Dynein-2 co-purification with GFP-WDR34 p.P390L versus wild type in human RPE1 WDR34-knockout cells

WDR34 (DYNC2I2) is a dynein-2 intermediate chain needed for retrograde intraflagellar transport in primary cilia. The disease-associated missense variant p.P390L lies in its C-terminal WD-repeat domain. Mutant or wild-type GFP-WDR34 was stably expressed in WDR34-knockout RPE1 cells, cross-linked with DSP and captured on GFP-Trap beads for comparison.

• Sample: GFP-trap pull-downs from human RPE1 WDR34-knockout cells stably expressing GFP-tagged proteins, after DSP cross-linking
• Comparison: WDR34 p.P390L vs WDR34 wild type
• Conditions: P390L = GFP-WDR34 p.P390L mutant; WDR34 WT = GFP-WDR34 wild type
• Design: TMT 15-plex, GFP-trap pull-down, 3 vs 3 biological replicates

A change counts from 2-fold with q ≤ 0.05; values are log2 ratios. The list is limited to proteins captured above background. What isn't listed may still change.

Of 3532 proteins tested, none was higher and 4 lower in “P390L” than in “WDR34 WT”.

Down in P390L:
DYNLRB1 (Dynein light chain roadblock-type 1): -2.3, 3/3 agree, q=8e-05; DYNLL2 (Dynein light chain 2, cytoplasmic): -1.3, 3/3 agree, q=0.001; GATD3B (Glutamine amidotransferase-like class 1 domain-containing protein 3B, mitochondrial): -1.3, 2/2 agree, q=0.01; DNCL1 (Dynein light chain): -1.1, 3/3 agree, q=0.002.

The largest differences involve dynein light chains: the roadblock light chain DYNLRB1 drops most, and the LC8 light chains DYNLL1 and DYNLL2 are also reduced. DYNLRB1 sits close to the intermediate-chain WD-repeat propellers in the dynein-2 structure, so a WD-domain change could plausibly affect it.